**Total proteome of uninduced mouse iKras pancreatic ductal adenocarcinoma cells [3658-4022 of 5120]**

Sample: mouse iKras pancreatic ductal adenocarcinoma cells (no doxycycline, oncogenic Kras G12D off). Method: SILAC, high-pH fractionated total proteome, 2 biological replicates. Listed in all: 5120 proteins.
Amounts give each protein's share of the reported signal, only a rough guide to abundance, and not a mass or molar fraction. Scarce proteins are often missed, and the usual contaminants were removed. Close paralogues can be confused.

• Nubpl – Iron-sulfur cluster transfer protein NUBPL [6.8 ppm]
• Mad2l1bp – MAD2L1-binding protein [6.8 ppm]
• Mtmr3 – Phosphatidylinositol-3,5-bisphosphate 3-phosphatase MTMR3 [6.8 ppm]
• Cpne8 – Copine-8 [6.8 ppm]
• Sos1 – Son of sevenless homolog 1 [6.8 ppm]
• Phip/Brwd1 – PH-interacting protein [6.8 ppm]
• Irgq – Immunity-related GTPase family Q protein [6.8 ppm]
• Akt1s1 – Proline-rich AKT1 substrate 1 [6.8 ppm]
• Myrf – Myelin regulatory factor [6.8 ppm]
• Tbc1d13 – TBC1 domain family member 13 [6.8 ppm]
• Synrg – Synergin gamma [6.8 ppm]
• Bckdha – 2-oxoisovalerate dehydrogenase subunit alpha, mitochondrial [6.8 ppm]
• Pkp4 – Plakophilin-4 [6.8 ppm]
• Pacs2 – Phosphofurin acidic cluster sorting protein 2 [6.8 ppm]
• Nop14 – Nucleolar protein 14 [6.8 ppm]
• Pars2 – Probable proline--tRNA ligase, mitochondrial [6.7 ppm]
• Srprb – Signal recognition particle receptor subunit beta [6.7 ppm]
• Sars2 – Serine--tRNA ligase, mitochondrial [6.7 ppm]
• Atxn3 – Ataxin-3 [6.7 ppm]
• Znf330 – Zinc finger protein 330 [6.7 ppm]
• Rbm4/Rbm4b – RNA-binding protein 4 [6.7 ppm]
• Rbpj – Recombining binding protein suppressor of hairless [6.7 ppm]
• Irak1 – Interleukin-1 receptor-associated kinase 1 [6.7 ppm]
• Pals1 – Protein PALS1 [6.7 ppm]
• Bcl7c/Bcl7b/Bcl7a – B-cell CLL/lymphoma 7 protein family member C [6.7 ppm]
• Cdh17 – Cadherin-17 [6.7 ppm]
• Trmt5 – tRNA (guanine(37)-N(1))-methyltransferase [6.7 ppm]
• Myd88 – Myeloid differentiation primary response protein MyD88 [6.7 ppm]
• Cisd1 – CDGSH iron-sulfur domain-containing protein 1 [6.7 ppm]
• Ubap1 – Ubiquitin-associated protein 1 [6.7 ppm]
• Gemin8 – Gem-associated protein 8 [6.7 ppm]
• Suz12 – Polycomb protein Suz12 [6.7 ppm]
• Pacs1 – Phosphofurin acidic cluster sorting protein 1 [6.7 ppm]
• Mrps16 – Small ribosomal subunit protein bS16m [6.7 ppm]
• Rttn – Rotatin [6.7 ppm]
• Tnrc6b – Trinucleotide repeat-containing gene 6B protein [6.7 ppm]
• Kntc1 – Kinetochore-associated protein 1 [6.7 ppm]
• Fmnl1 – Formin-like protein 1 [6.6 ppm]
• Wdr7 – WD repeat-containing protein 7 [6.6 ppm]
• Itpk1 – Inositol-tetrakisphosphate 1-kinase [6.6 ppm]
• Rmdn3 – Regulator of microtubule dynamics protein 3 [6.6 ppm]
• Golph3l – Golgi phosphoprotein 3-like [6.6 ppm]
• Vma22 – Vacuolar ATPase assembly protein VMA22 [6.6 ppm]
• Ripor1 – Rho family-interacting cell polarization regulator 1 [6.6 ppm]
• Mlf2 – Myeloid leukemia factor 2 [6.6 ppm]
• Ankzf1 – tRNA endonuclease ANKZF1 [6.6 ppm]
• Pola2 – DNA polymerase alpha subunit B [6.6 ppm]
• Topbp1 – DNA topoisomerase 2-binding protein 1 [6.6 ppm]
• Ndufaf7 – Protein arginine methyltransferase NDUFAF7, mitochondrial [6.6 ppm]
• Pex6 – Peroxisomal ATPase PEX6 [6.6 ppm]
• Mrrf – Ribosome-recycling factor, mitochondrial [6.6 ppm]
• Rhpn2 – Rhophilin-2 [6.6 ppm]
• Tcp11l2 – T-complex protein 11-like protein 2 [6.5 ppm]
• Atp6v1f – V-type proton ATPase subunit F [6.5 ppm]
• Zfyve1 – Zinc finger FYVE domain-containing protein 1 [6.5 ppm]
• Ccnl1 – Cyclin-L1 [6.5 ppm]
• Plxna2 – Plexin-A2 [6.5 ppm]
• Pofut1 – GDP-fucose protein O-fucosyltransferase 1 [6.5 ppm]
• Hax1 – HCLS1-associated protein X-1 [6.5 ppm]
• Tmed5 – Transmembrane emp24 domain-containing protein 5 [6.5 ppm]
• Ndufa7 – NADH dehydrogenase [ubiquinone] 1 alpha subcomplex subunit 7 [6.5 ppm]
• Ltbp1 – Latent-transforming growth factor beta-binding protein 1 [6.5 ppm]
• Lrrc1 – Leucine-rich repeat-containing protein 1 [6.5 ppm]
• Bod1l – Biorientation of chromosomes in cell division protein 1-like 1 [6.5 ppm]
• Rbm5 – RNA-binding protein 5 [6.5 ppm]
• Nkrf – NF-kappa-B-repressing factor [6.5 ppm]
• Msrb3 – L-methionine (R)-S-oxide reductase [6.5 ppm]
• Klc2 – Kinesin light chain 2 [6.5 ppm]
• Mrpl50 – Large ribosomal subunit protein mL50 [6.5 ppm]
• Sphk2 – Sphingosine kinase 2 [6.5 ppm]
• H2-D1/H2-L – H-2 class I histocompatibility antigen, D-B alpha chain [6.4 ppm]
• Thnsl1 – Threonine synthase-like 1 [6.4 ppm]
• Hmg20b – SWI/SNF-related matrix-associated actin-dependent regulator of chromatin subfamily E member 1-related [6.4 ppm]
• Afg3l2 – Mitochondrial inner membrane m-AAA protease component AFG3L2 [6.4 ppm]
• Lipt1 – Lipoyl amidotransferase LIPT1, mitochondrial [6.4 ppm]
• Cfap36 – Cilia- and flagella-associated protein 36 [6.4 ppm]
• Slmap – Sarcolemmal membrane-associated protein [6.4 ppm]
• Slc4a1ap – Solute carrier family 4 (anion exchanger), member 1, adaptor protein [6.4 ppm]
• Tfam – Transcription factor A, mitochondrial [6.4 ppm]
• Rab3ip – Rab-3A-interacting protein [6.4 ppm]
• Dock9 – Dedicator of cytokinesis protein 9 [6.4 ppm]
• Afg1l – AFG1-like ATPase [6.3 ppm]
• Vps37a – Vacuolar protein sorting-associated protein 37A [6.3 ppm]
• Clcn5 – H(+)/Cl(-) exchange transporter 5 [6.3 ppm]
• Ibtk – Inhibitor of Bruton tyrosine kinase [6.3 ppm]
• Gne – Bifunctional UDP-N-acetylglucosamine 2-epimerase/N-acetylmannosamine kinase [6.3 ppm]
• Prmt7 – Protein arginine N-methyltransferase 7 [6.3 ppm]
• Stk17b – Serine/threonine-protein kinase 17B [6.3 ppm]
• Usp6nl – USP6 N-terminal-like protein [6.3 ppm]
• Pik3r1 – Phosphatidylinositol 3-kinase regulatory subunit alpha [6.3 ppm]
• Angel2 – Protein angel homolog 2 [6.3 ppm]
• Rpp14 – Ribonuclease P protein subunit p14 [6.3 ppm]
• Ralgapb – Ral GTPase-activating protein subunit beta [6.3 ppm]
• Tecr – Very-long-chain enoyl-CoA reductase [6.3 ppm]
• Eri1 – 3'-5' exoribonuclease 1 [6.3 ppm]
• Esf1 – ESF1 homolog [6.3 ppm]
• Plxna1 – Plexin-A1 [6.3 ppm]
• Plod2 – Procollagen-lysine,2-oxoglutarate 5-dioxygenase 2 [6.3 ppm]
• Grb7 – Growth factor receptor-bound protein 7 [6.3 ppm]
• Ppp1r12b – Protein phosphatase 1 regulatory subunit 12B [6.3 ppm]
• Gtf3c3 – General transcription factor IIIC, polypeptide 3 [6.2 ppm]
• Orc4 – Origin recognition complex subunit 4 [6.2 ppm]
• Rptor – Regulatory-associated protein of mTOR [6.2 ppm]
• Hebp1 – Heme-binding protein 1 [6.2 ppm]
• Foxk1 – Forkhead box protein K1 [6.2 ppm]
• Ash2l – Set1/Ash2 histone methyltransferase complex subunit ASH2 [6.2 ppm]
• Ccdc25 – Coiled-coil domain-containing protein 25 [6.2 ppm]
• Tst – Thiosulfate sulfurtransferase [6.2 ppm]
• Snapin – SNARE-associated protein Snapin [6.2 ppm]
• Znfx1 – NFX1-type zinc finger-containing protein 1 [6.2 ppm]
• Ntaq1 – Protein N-terminal glutamine amidohydrolase [6.2 ppm]
• Mrpl17 – Large ribosomal subunit protein bL17m [6.2 ppm]
• Rbms1 – RNA-binding motif, single-stranded-interacting protein 1 [6.2 ppm]
• Prkd3 – Serine/threonine-protein kinase D3 [6.2 ppm]
• Knop1 – Lysine-rich nucleolar protein 1 [6.2 ppm]
• Rprd1a – Regulation of nuclear pre-mRNA domain-containing protein 1A [6.2 ppm]
• Eif4e2 – Eukaryotic translation initiation factor 4E type 2 [6.2 ppm]
• Ppil3 – Peptidyl-prolyl cis-trans isomerase-like 3 [6.2 ppm]
• Sgf29 – SAGA-associated factor 29 [6.1 ppm]
• Ly75 – Lymphocyte antigen 75 [6.1 ppm]
• Nup98 – Nuclear pore complex protein Nup98-Nup96 [6.1 ppm]
• Trappc10 – Trafficking protein particle complex subunit 10 [6.1 ppm]
• Serhl – Serine hydrolase-like protein [6.1 ppm]
• Farp2 – FERM, ARHGEF and pleckstrin domain-containing protein 2 [6.1 ppm]
• Arglu1 – Arginine and glutamate-rich protein 1 [6.1 ppm, detected in 1 of 2]
• Trmt1 – tRNA (guanine(26)-N(2))-dimethyltransferase [6.1 ppm]
• Rbm6 – RNA binding motif protein 6 [6.1 ppm]
• Snx24 – Sorting nexin-24 [6.1 ppm]
• Acsl1 – Long-chain-fatty-acid--CoA ligase 1 [6.1 ppm]
• Mrpl48 – Large ribosomal subunit protein mL48 [6.1 ppm]
• Pqbp1 – Polyglutamine-binding protein 1 [6.1 ppm]
• Man1b1 – Endoplasmic reticulum mannosyl-oligosaccharide 1,2-alpha-mannosidase [6.1 ppm]
• Tprg1l – Tumor protein p63-regulated gene 1-like protein [6 ppm]
• Stim2 – Stromal interaction molecule 2 [6 ppm]
• Slc30a7 – Zinc transporter 7 [6 ppm]
• Zbtb7a – Zinc finger and BTB domain-containing protein 7A [6 ppm]
• Fn3krp – Ketosamine-3-kinase [6 ppm]
• Sdad1 – Protein SDA1 homolog [6 ppm, detected in 1 of 2]
• Itprid2 – Protein ITPRID2 [6 ppm]
• Rbbp5 – Retinoblastoma-binding protein 5 [6 ppm]
• Herc1 – HECT-type E3 ubiquitin transferase [6 ppm]
• Dhps – Deoxyhypusine synthase [6 ppm]
• Commd10 – COMM domain-containing protein 10 [6 ppm]
• Numbl – Numb-like protein [6 ppm]
• Ufsp2 – Ufm1-specific protease 2 [6 ppm]
• Pold1 – DNA polymerase delta catalytic subunit [5.9 ppm]
• Zc3hc1 – Zinc finger C3HC-type protein 1 [5.9 ppm]
• Rprd2 – Regulation of nuclear pre-mRNA domain-containing protein 2 [5.9 ppm]
• Itsn2 – Intersectin-2 [5.9 ppm]
• Mphosph8 – M-phase phosphoprotein 8 [5.9 ppm]
• Wars2 – Tryptophan--tRNA ligase, mitochondrial [5.9 ppm]
• Cnot10 – CCR4-NOT transcription complex subunit 10 [5.9 ppm]
• Hsbp1 – Heat shock factor-binding protein 1 [5.9 ppm]
• Fto – Alpha-ketoglutarate-dependent dioxygenase FTO [5.9 ppm]
• Bloc1s2 – Biogenesis of lysosome-related organelles complex 1 subunit 2 [5.9 ppm]
• Dpp8 – Dipeptidyl peptidase 8 [5.9 ppm]
• Thoc3 – THO complex subunit 3 [5.9 ppm]
• Mif4gd – MIF4G domain-containing protein [5.9 ppm]
• Znhit6 – Box C/D snoRNA protein 1 [5.9 ppm]
• Atad2 – ATPase family AAA domain-containing protein 2 [5.9 ppm]
• Slc38a2 – Sodium-coupled neutral amino acid symporter 2 [5.9 ppm]
• Wdr44 – WD repeat-containing protein 44 [5.9 ppm]
• Akt2 – RAC-beta serine/threonine-protein kinase [5.8 ppm]
• Trappc2l – Trafficking protein particle complex subunit 2-like protein [5.8 ppm]
• Kif15 – Kinesin-like protein KIF15 [5.8 ppm]
• Cep250 – Centrosome-associated protein CEP250 [5.8 ppm]
• Sumf2 – Inactive C-alpha-formylglycine-generating enzyme 2 [5.8 ppm]
• Bag4 – BAG family molecular chaperone regulator 4 [5.8 ppm]
• Kdm2a – Lysine-specific demethylase 2A [5.8 ppm]
• Mbd2 – Methyl-CpG-binding domain protein 2 [5.8 ppm]
• Mapkapk5 – MAP kinase-activated protein kinase 5 [5.8 ppm]
• Pnpla6 – Patatin-like phospholipase domain-containing protein 6 [5.8 ppm]
• Pias4 – E3 SUMO-protein ligase PIAS4 [5.8 ppm]
• Cdk13/Cdk12 – Cyclin-dependent kinase 13 [5.8 ppm]
• Palm – Paralemmin-1 [5.8 ppm]
• Tacc2 – Transforming acidic coiled-coil-containing protein 2 [5.8 ppm]
• Smurf1 – E3 ubiquitin-protein ligase SMURF1 [5.8 ppm]
• Mrps25 – Small ribosomal subunit protein mS25 [5.8 ppm]
• Hectd3 – E3 ubiquitin-protein ligase HECTD3 [5.8 ppm]
• Top3b – DNA topoisomerase 3-beta-1 [5.8 ppm]
• Efemp1 – EGF-containing fibulin-like extracellular matrix protein 1 [5.7 ppm]
• Supt4h1b/Supt4h1a – Transcription elongation factor SPT4-B [5.7 ppm]
• Srbd1 – S1 RNA-binding domain-containing protein 1 [5.7 ppm]
• Cthrc1 – Collagen triple helix repeat-containing protein 1 [5.7 ppm]
• Zbtb8os – Protein archease [5.7 ppm]
• Rbms2 – RNA-binding motif, single-stranded-interacting protein 2 [5.7 ppm]
• Dusp12 – Dual specificity protein phosphatase 12 [5.7 ppm]
• Arfrp1 – ADP-ribosylation factor-related protein 1 [5.7 ppm]
• Plekha5 – Pleckstrin homology domain containing, family A member 5 [5.7 ppm]
• Patl1 – Protein PAT1 homolog 1 [5.7 ppm]
• Ptpn9 – Tyrosine-protein phosphatase non-receptor type 9 [5.7 ppm]
• Bloc1s4 – Biogenesis of lysosome-related organelles complex 1 subunit 4 [5.7 ppm]
• Surf1 – Surfeit locus protein 1 [5.7 ppm]
• Cks2 – Cyclin-dependent kinases regulatory subunit 2 [5.7 ppm]
• Slc7a1/Slc7a2 – High affinity cationic amino acid transporter 1 [5.7 ppm]
• Cactin – Splicing factor Cactin [5.7 ppm]
• Smarcd2 – SWI/SNF-related matrix-associated actin-dependent regulator of chromatin subfamily D member 2 [5.7 ppm]
• Hccs – Holocytochrome c-type synthase [5.7 ppm]
• Rel – Proto-oncogene c-Rel [5.6 ppm]
• Chaf1a – Chromatin assembly factor 1 subunit A [5.6 ppm]
• Gtf3c1 – General transcription factor 3C polypeptide 1 [5.6 ppm]
• Ncor2 – Nuclear receptor corepressor 2 [5.6 ppm]
• Gmppa – Mannose-1-phosphate guanylyltransferase regulatory subunit alpha [5.6 ppm]
• Slc39a10 – Zinc transporter ZIP10 [5.6 ppm]
• Cmbl – Carboxymethylenebutenolidase homolog [5.6 ppm]
• Aven – Cell death regulator Aven [5.6 ppm]
• Lancl2 – LanC-like protein 2 [5.6 ppm]
• Tnfaip2 – Tumor necrosis factor alpha-induced protein 2 [5.6 ppm]
• Ube2s – Ubiquitin-conjugating enzyme E2 S [5.6 ppm]
• Abcc4 – ATP-binding cassette sub-family C member 4 [5.6 ppm]
• Arsb – Arylsulfatase B [5.6 ppm]
• Selenbp1/Selenbp2 – Methanethiol oxidase [5.6 ppm]
• Traf3 – TNF receptor-associated factor 3 [5.6 ppm]
• Pde4d – 3',5'-cyclic-AMP phosphodiesterase 4D [5.5 ppm]
• Cdc42ep4 – Cdc42 effector protein 4 [5.5 ppm]
• Ddx52 – Probable ATP-dependent RNA helicase DDX52 [5.5 ppm]
• Senp6 – Sentrin-specific protease 6 [5.5 ppm]
• Dimt1 – Dimethyladenosine transferase [5.5 ppm]
• Ccz1 – Vacuolar fusion protein CCZ1 homolog [5.5 ppm]
• Cd14 – Monocyte differentiation antigen CD14 [5.5 ppm]
• Snf8 – Vacuolar-sorting protein SNF8 [5.5 ppm]
• Rabepk – Rab9 effector protein with kelch motifs [5.5 ppm]
• Cwc22 – Pre-mRNA-splicing factor CWC22 homolog [5.5 ppm]
• Ndufaf2 – NADH dehydrogenase [ubiquinone] 1 alpha subcomplex assembly factor 2 [5.5 ppm]
• Pex1 – Peroxisomal ATPase PEX1 [5.5 ppm]
• Gspt2 – Eukaryotic peptide chain release factor GTP-binding subunit ERF3B [5.5 ppm]
• Ythdc2 – 3'-5' RNA helicase YTHDC2 [5.5 ppm]
• Ofd1 – Centriole and centriolar satellite protein OFD1 [5.5 ppm]
• Cox17 – Cytochrome c oxidase copper chaperone [5.5 ppm]
• Crlf1 – Cytokine receptor-like factor 1 [5.5 ppm]
• Arhgap35 – Rho GTPase-activating protein 35 [5.5 ppm]
• Iqce – IQ domain-containing protein E [5.5 ppm]
• Q9D7E4 – UPF0449 protein C19orf25 homolog [5.5 ppm]
• Arih2 – E3 ubiquitin-protein ligase ARIH2 [5.4 ppm]
• Ppif – Peptidyl-prolyl cis-trans isomerase F, mitochondrial [5.4 ppm]
• Mrpl54 – Large ribosomal subunit protein mL54 [5.4 ppm]
• Dhodh – Dihydroorotate dehydrogenase (quinone), mitochondrial [5.4 ppm]
• Sinhcaf – SIN3-HDAC complex-associated factor [5.4 ppm]
• Fahd2a – Oxaloacetate tautomerase Fahd2a, mitochondrial [5.4 ppm]
• Txnrd3 – Thioredoxin reductase 3 [5.4 ppm]
• Asf1a – Histone chaperone ASF1A [5.4 ppm]
• Q3U6N9 – UPF0488 protein C8orf33 homolog [5.4 ppm]
• Unc119b – Protein unc-119 homolog B [5.4 ppm]
• Rab11fip5 – Rab11 family-interacting protein 5 [5.4 ppm]
• Kif20a – Kinesin-like protein KIF20A [5.4 ppm]
• Strbp – Spermatid perinuclear RNA-binding protein [5.4 ppm]
• Tns4 – Tensin-4 [5.4 ppm]
• Gnl3l – Guanine nucleotide-binding protein-like 3-like protein [5.4 ppm]
• Asph – Aspartyl/asparaginyl beta-hydroxylase [5.4 ppm]
• Ccnk – Cyclin-K [5.4 ppm]
• Ankib1 – Ankyrin repeat and IBR domain-containing protein 1 [5.4 ppm]
• Helb – DNA helicase B [5.4 ppm]
• Scd2 – Stearoyl-CoA desaturase 2 [5.4 ppm]
• Taf5 – Transcription initiation factor TFIID subunit 5 [5.4 ppm]
• Tapbp – Tapasin [5.3 ppm]
• Agap3 – Arf-GAP with GTPase, ANK repeat and PH domain-containing protein 3 [5.3 ppm]
• Pptc7 – Protein phosphatase PTC7 homolog [5.3 ppm]
• Dclk1 – Serine/threonine-protein kinase DCLK1 [5.3 ppm]
• Itfg2 – KICSTOR complex protein ITFG2 [5.3 ppm]
• Ubxn4 – UBX domain-containing protein 4 [5.3 ppm]
• Oxnad1 – Oxidoreductase NAD-binding domain-containing protein 1 [5.3 ppm]
• Emd – Emerin [5.3 ppm]
• Nelfe – Negative elongation factor E [5.3 ppm]
• Rnf25 – E3 ubiquitin-protein ligase RNF25 [5.3 ppm]
• Zfp91 – E3 ubiquitin-protein ligase ZFP91 [5.3 ppm]
• Dctn5 – Dynactin subunit 5 [5.3 ppm]
• Agfg2 – Arf-GAP domain and FG repeat-containing protein 2 [5.3 ppm]
• Sacs – Sacsin [5.3 ppm]
• Sptbn2 – Spectrin beta chain [5.3 ppm]
• Exosc3 – Exosome complex component RRP40 [5.3 ppm]
• Anks3 – Ankyrin repeat and SAM domain-containing protein 3 [5.3 ppm]
• Ftsj1 – tRNA (cytidine(32)/guanosine(34)-2'-O)-methyltransferase [5.3 ppm]
• Kctd10 – BTB/POZ domain-containing adapter for CUL3-mediated RhoA degradation protein 3 [5.2 ppm]
• Nubp1 – Cytosolic Fe-S cluster assembly factor NUBP1 [5.2 ppm]
• Mtmr1 – Phosphatidylinositol-3-phosphate phosphatase MTMR1 [5.2 ppm]
• Fv1 – Friend virus susceptibility protein 1 [5.2 ppm]
• Kdm5c – Lysine-specific demethylase 5C [5.2 ppm]
• Mavs – Mitochondrial antiviral-signaling protein [5.2 ppm]
• Slc7a5 – Large neutral amino acids transporter small subunit 1 [5.2 ppm]
• Pdcd2 – Programmed cell death protein 2 [5.2 ppm]
• Nucks1 – Nuclear ubiquitous casein and cyclin-dependent kinase substrate 1 [5.2 ppm]
• Khdc4 – KH homology domain-containing protein 4 [5.2 ppm]
• Zfp36l2 – mRNA decay activator protein ZFP36L2 [5.2 ppm]
• Fbxo38 – F-box only protein 38 [5.2 ppm]
• Cab39l – Calcium-binding protein 39-like [5.2 ppm]
• Dtx3l – E3 ubiquitin-protein ligase DTX3L [5.2 ppm]
• Slc7a6os – Probable RNA polymerase II nuclear localization protein SLC7A6OS [5.1 ppm]
• Rap1gap – Rap1 GTPase-activating protein 1 [5.1 ppm]
• Frg1 – Protein FRG1 [5.1 ppm]
• Naprt – Nicotinate phosphoribosyltransferase [5.1 ppm]
• Rgl2 – Ral guanine nucleotide dissociation stimulator-like 2 [5.1 ppm]
• Rrp7a – Ribosomal RNA-processing protein 7 homolog A [5.1 ppm]
• Man2a1 – Alpha-mannosidase 2 [5.1 ppm]
• Txnrd2 – Thioredoxin reductase 2, mitochondrial [5.1 ppm]
• Phaf1 – Phagosome assembly factor 1 [5.1 ppm]
• Ptgs2 – Prostaglandin G/H synthase 2 [5.1 ppm]
• Atl2 – Atlastin-2 [5.1 ppm]
• Tlk1 – Serine/threonine-protein kinase tousled-like 1 [5.1 ppm]
• Baz2a – Bromodomain adjacent to zinc finger domain protein 2A [5.1 ppm]
• Wdfy3 – WD repeat and FYVE domain-containing protein 3 [5.1 ppm]
• Cog6 – Conserved oligomeric Golgi complex subunit 6 [5.1 ppm]
• Vcan – Versican core protein [5.1 ppm]
• Naga – Alpha-N-acetylgalactosaminidase [5.1 ppm]
• Nenf – Neudesin [5.1 ppm]
• Pgs1 – CDP-diacylglycerol--glycerol-3-phosphate 3-phosphatidyltransferase, mitochondrial [5.1 ppm]
• Cemip2 – Cell surface hyaluronidase [5.1 ppm]
• Tlk2 – Serine/threonine-protein kinase tousled-like 2 [5.1 ppm]
• Ezh1 – Histone-lysine N-methyltransferase EZH1 [5.1 ppm]
• Ppp3cb – Serine/threonine-protein phosphatase 2B catalytic subunit beta isoform [5.1 ppm]
• Pam16 – Mitochondrial import inner membrane translocase subunit TIM16 [5.1 ppm]
• Nfkbia – NF-kappa-B inhibitor alpha [5 ppm]
• Lrrc41 – Leucine-rich repeat-containing protein 41 [5 ppm]
• Cradd – Death domain-containing protein CRADD [5 ppm]
• Dhtkd1 – 2-oxoadipate dehydrogenase complex component E1 [5 ppm]
• St3gal4 – CMP-N-acetylneuraminate-beta-galactosamide-alpha-2,3-sialyltransferase 4 [5 ppm]
• Uckl1 – Uridine-cytidine kinase-like 1 [5 ppm]
• Dmap1 – DNA methyltransferase 1-associated protein 1 [5 ppm]
• Pcsk9 – Proprotein convertase subtilisin/kexin type 9 [5 ppm]
• Rnf126 – E3 ubiquitin-protein ligase RNF126 [5 ppm]
• Mmp14 – Matrix metalloproteinase-14 [5 ppm]
• Meaf6 – Chromatin modification-related protein MEAF6 [5 ppm]
• Ada – Adenosine deaminase [5 ppm]
• Ddhd2 – Triacylglycerol hydrolase DDHD2 [5 ppm]
• Tut1 – Speckle targeted PIP5K1A-regulated poly(A) polymerase [5 ppm]
• Nfkbib – NF-kappa-B inhibitor beta [5 ppm]
• Diablo – Diablo IAP-binding mitochondrial protein [5 ppm]
• Rbm33 – RNA-binding protein 33 [5 ppm]
• Zfand6 – AN1-type zinc finger protein 6 [5 ppm]
• Npc1 – NPC intracellular cholesterol transporter 1 [5 ppm]
• Atat1 – Alpha-tubulin N-acetyltransferase 1 [5 ppm]
• Ndor1 – NADPH-dependent diflavin oxidoreductase 1 [5 ppm]
• Cdc37l1 – Hsp90 co-chaperone Cdc37-like 1 [5 ppm]
• Trrap – Transformation/transcription domain-associated protein [5 ppm]
• Ccdc91 – Coiled-coil domain-containing protein 91 [5 ppm]
• Bcas3 – BCAS3 microtubule associated cell migration factor [4.9 ppm]
• Synj1 – Synaptojanin-1 [4.9 ppm]
• Rbm12b2/Rbm12b1 – RNA-binding protein 12B-B [4.9 ppm]
• Sec11a – Signal peptidase complex catalytic subunit SEC11A [4.9 ppm]
• Arl4c – ADP-ribosylation factor-like protein 4C [4.9 ppm]
• Arhgap10 – Rho GTPase-activating protein 10 [4.9 ppm]
• Ccdc86 – Coiled-coil domain-containing protein 86 [4.9 ppm]
• Kirrel1 – Kin of IRRE-like protein 1 [4.9 ppm]
• Peak1 – Inactive tyrosine-protein kinase PEAK1 [4.9 ppm]
• Cers2 – Ceramide synthase 2 [4.9 ppm]
• Kctd5 – BTB/POZ domain-containing protein KCTD5 [4.9 ppm]
• P3h1 – Prolyl 3-hydroxylase 1 [4.9 ppm]
• Rcbtb1 – RCC1 and BTB domain-containing protein 1 [4.9 ppm]
• Fyco1 – FYVE and coiled-coil domain-containing protein 1 [4.9 ppm]
• Erap1 – Endoplasmic reticulum aminopeptidase 1 [4.9 ppm]
• Dffa – DNA fragmentation factor subunit alpha [4.9 ppm]
• Ppt2 – Lysosomal thioesterase PPT2 [4.9 ppm]
• Riox1 – Ribosomal oxygenase 1 [4.9 ppm]
• Wnk2 – Serine/threonine-protein kinase WNK2 [4.9 ppm]
• Mios – GATOR2 complex protein MIOS [4.8 ppm]
• Kin – DNA/RNA-binding protein KIN17 [4.8 ppm]
• Imp4 – U3 small nucleolar ribonucleoprotein protein IMP4 [4.8 ppm]
• Gvin1 – Interferon-induced very large GTPase 1 [4.8 ppm]
• Lztfl1 – Leucine zipper transcription factor-like protein 1 [4.8 ppm]
• Zc3h13 – Zinc finger CCCH domain-containing protein 13 [4.8 ppm]
• Plau – Urokinase-type plasminogen activator [4.8 ppm]
• Dph1 – 2-(3-amino-3-carboxypropyl)histidine synthase subunit 1 [4.8 ppm]
• Szrd1 – SUZ RNA-binding domain-containing [4.8 ppm]
• Tbp – TATA-box-binding protein [4.8 ppm]
• Tgtp1 – T-cell-specific guanine nucleotide triphosphate-binding protein 1 [4.8 ppm]
• Tmem106b – Transmembrane protein 106B [4.8 ppm]